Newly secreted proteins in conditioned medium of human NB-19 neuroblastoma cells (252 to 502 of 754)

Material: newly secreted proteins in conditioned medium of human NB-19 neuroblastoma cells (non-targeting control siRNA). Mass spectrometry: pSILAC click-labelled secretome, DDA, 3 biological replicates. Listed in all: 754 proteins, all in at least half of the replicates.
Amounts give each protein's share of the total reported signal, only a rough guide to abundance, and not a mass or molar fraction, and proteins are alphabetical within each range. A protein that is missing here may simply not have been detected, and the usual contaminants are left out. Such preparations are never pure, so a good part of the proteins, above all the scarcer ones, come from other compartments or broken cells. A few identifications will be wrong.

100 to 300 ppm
symbol	known_location
CTSB	lysosome and melanosome
EWSR1	nucleus and cytoplasm
H3C1	nucleus and chromosome
ITM2B	Golgi and cell membrane
NAP1L1	nucleus and melanosome

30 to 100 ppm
gene	known_location
ACTN4	nucleus and cytoplasm
ADAM22	cell membrane and cell projection
ADAM9	cell membrane and secreted
ADAMTS9	secreted and extracellular space
ADAMTSL2	secreted
AHCY	cytoplasm and melanosome
ALCAM	cell membrane and cell projection
ALK	cell membrane
ANP32A	nucleus and cytoplasm
ARHGAP36	
ATF6	endoplasmic reticulum and Golgi
ATRN	cell membrane and secreted
B3GAT3	Golgi
B4GALT3	Golgi
BMP7	secreted
BUB3	nucleus and chromosome
C1QL4	secreted
C1QTNF4	secreted
CAND1	cytoplasm and nucleus
CAP1	cell membrane
CAPRIN1	cytoplasm and cytoplasmic ribonucleoprotein granule
CBX3	nucleus
CCT2	cytoplasm
CCT3	cytoplasm
CCT4	cytoplasm and melanosome
CCT5	cytoplasm and cytoskeleton
CCT6A	cytoplasm
CCT8	cytoplasm and cytoskeleton
CDC42	cell membrane and cytoplasm
CDH4	cell membrane
CELSR2	cell membrane
CNN3	
CNTN2	cell membrane
COL6A2	secreted and extracellular space
CSTB	cytoplasm and nucleus
CTSA	lysosome
CTSL	lysosome and apical cell membrane
CTSV	lysosome
DDX39B	nucleus and cytoplasm
DDX42	cytoplasm and nucleus
DPYSL2	cytoplasm and cytosol
DSC2	cell membrane and cell junction
DUT	nucleus and mitochondrion
EIF4G1	cytoplasm and nucleus
EPHB3	cell membrane and cell projection
EXTL2	endoplasmic reticulum and secreted
FASN	cytoplasm and melanosome
FKBP4	cytoplasm and cytosol
FSCN1	cytoplasm and cytosol
G3BP2	cytoplasm and stress granule
GARS1	cytoplasm and cell projection
GAS6	secreted
GDF11	secreted
GFRA2	cell membrane
GOLIM4	Golgi and endosome membrane
GPI	cytoplasm and secreted
H2AC4	nucleus and chromosome
HEXB	lysosome and cytoplasmic vesicle
HINT1	cytoplasm and nucleus
HNRNPAB	nucleus and cytoplasm
HNRNPDL	nucleus and cytoplasm
HSPA5	endoplasmic reticulum and melanosome
HSPE1	mitochondrion
HSPH1	cytoplasm
HYOU1	endoplasmic reticulum
IFI30	secreted and lysosome
IGDCC3	membrane
IGSF3	membrane
ILF2	nucleus and nucleolus
KIAA0319L	cytoplasmic granule membrane and Golgi
KPNA2	cytoplasm and nucleus
LAMA4	secreted and extracellular space
LCP1	cytoplasm and cytoskeleton
LDLR	cell membrane and membrane
LMNB1	nucleus
LUC7L3	nucleus
MAP1B	cytoplasm and cytoskeleton
MAP1LC3B2	cytoplasmic vesicle and autophagosome membrane
MFGE8	membrane and secreted
NASP	cytoplasm and nucleus
NICOL1	secreted and cytoplasm
NONO	nucleus and nucleolus
NRXN2	presynaptic cell membrane
NUTF2	cytoplasm and cytosol
NXPH1	secreted
OS9	endoplasmic reticulum
PAFAH1B1	cytoplasm and cytoskeleton
PCBP1	nucleus and cytoplasm
PCBP2	nucleus and cytoplasm
PCMT1	cytoplasm and cytosol
PCNA	nucleus
PDAP1	
PEBP1	cytoplasm
PFDN5	nucleus and cytoplasm
PGD	cytoplasm
PLOD1	rough endoplasmic reticulum membrane
PODXL2	membrane
PPIA	cytoplasm and secreted
PPM1L	membrane
PPP1CA	cytoplasm and nucleus
PPP2R1A	cytoplasm and nucleus
PPT1	lysosome and secreted
PPT2	lysosome
PRDX6	cytoplasm and lysosome
PRNP	cell membrane and Golgi
PRTG	membrane
PSAT1	
PSMA1	cytoplasm and nucleus
PSMA6	cytoplasm and nucleus
PSMB1	cytoplasm and nucleus
PSPC1	nucleus and nucleolus
PTK7	membrane and cell junction
PUF60	nucleus
PVR	cell membrane and secreted
RANBP1	
RCC2	nucleus and nucleolus
RHOA	cell membrane and cytoplasm
RNASET2	secreted and lysosome
ROBO1	cell membrane and cell projection
SEMA3A	secreted
SEMA6A	cell membrane
SERBP1	cytoplasm and nucleus
SEZ6	cell membrane
SEZ6L2	cell membrane and endoplasmic reticulum
SF1	nucleus
SF3A1	nucleus
SF3B1	nucleus
SF3B4	nucleus
SGCE	cell membrane and sarcolemma
SHISA5	endoplasmic reticulum and nucleus
SLIT1	secreted
SPTAN1	cytoplasm and cytoskeleton
SPTBN1	cytoplasm and cytoskeleton
SRP9	cytoplasm
SRSF1	cytoplasm and nucleus
SRSF2	nucleus and nucleoplasm
SUB1	nucleus
SUCO	rough endoplasmic reticulum membrane
SYNCRIP	cytoplasm and microsome
THSD7A	cell membrane and cell projection
TIMM13	mitochondrion
TMEM132A	Golgi and endoplasmic reticulum
TMEM132C	membrane
TNR	secreted and extracellular space
TPM3	cytoplasm and cytoskeleton
TPST1	Golgi
TUBB4B	cytoplasm and cytoskeleton
TXNRD1	cytoplasm and nucleus
U2AF2	nucleus
UBE2L3	nucleus and cytoplasm
UBE2S	
UBE2V1	nucleus
UBQLN2	cytoplasm and nucleus
ULBP2	cell membrane and endoplasmic reticulum
VBP1	cytoplasm and nucleus
VCL	cell membrane and cell junction
VWA1	secreted and extracellular space

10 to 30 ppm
gene_name	known_location
ADGRL1	cell membrane and cell projection
AGT	secreted
AKR1B1	cytoplasm
ALDOC	
BAG3	nucleus and cytoplasm
C1QL1	secreted
CADM1	cell membrane and synapse
CCT7	cytoplasm
CKAP5	cytoplasm and cytoskeleton
CLIC4	cytoplasm and cytoskeleton
CNBP	nucleus and cytoplasm
COL1A1	secreted and extracellular space
CORO1C	cell membrane and cell projection
CPVL	
CRKL	
CSNK2B	nucleus
CYGB	cytoplasm and nucleus
DCHS1	cell membrane
DDX5	nucleus and nucleolus
DLL3	membrane
DNAJB1	cytoplasm and nucleus
DPYSL5	cytoplasm
EFNB3	membrane
EIF5	cytoplasm
ELOB	nucleus
ENAH	cytoplasm and cytoskeleton
EPHB2	cell membrane and cell projection
GANAB	endoplasmic reticulum and Golgi
GDF15	secreted
GDI1	cytoplasm and Golgi
GFRA1	cell membrane and Golgi
GLO1	
GLUL	cytoplasm and cytosol
GNB1	
GPC3	cell membrane
HGF	
HGS	cytoplasm and early endosome membrane
HNRNPH1	nucleus and nucleoplasm
HS6ST1	membrane
HSPA4	cytoplasm
HSPB1	cytoplasm and nucleus
IPO5	cytoplasm and nucleus
IST1	cytoplasmic vesicle and cytoplasm
KHSRP	nucleus and cytoplasm
LRRC4B	membrane and presynaptic cell membrane
MARCKS	cell membrane and cytoplasm
MGAT5	Golgi and secreted
MMP16	cell membrane and secreted
MORF4L2	nucleus
MTPN	cytoplasm and nucleus
NARS1	cytoplasm
NECTIN2	cell membrane
NEU1	lysosome and cell membrane
NRCAM	cell membrane and cell projection
PA2G4	cytoplasm and nucleus
PABPC1	cytoplasm and stress granule
PDCD5	
PEPD	
PFDN2	nucleus and cytoplasm
PLD3	endoplasmic reticulum and lysosome
PTGFRN	endoplasmic reticulum and Golgi
RAB7A	cytoplasmic vesicle and phagosome membrane
RAC1	cell membrane and melanosome
RACK1	cell membrane and cytoplasm
RAN	nucleus and cytoplasm
RELT	cell membrane and cytoplasm
ROBO2	membrane
RTN4RL2	cell membrane and membrane raft
RUVBL1	nucleus and nucleoplasm
SF3A3	nucleus
SF3B2	nucleus
SLIT2	secreted
SNRPA	nucleus
SNRPB	cytoplasm and cytosol
SRRM2	nucleus
TGFB2	secreted and extracellular space
TH	cytoplasm and perinuclear region
TMED4	endoplasmic reticulum
TPD52L2	
TPM1	cytoplasm and cytoskeleton
TSKU	secreted
TWSG1	secreted
UBAP2L	nucleus and chromosome
UBQLN1	cytoplasm and nucleus
VAPA	endoplasmic reticulum and cell membrane
WNT5B	secreted and extracellular space
XYLT1	Golgi and secreted
YWHAH	
ZNF207	nucleus and chromosome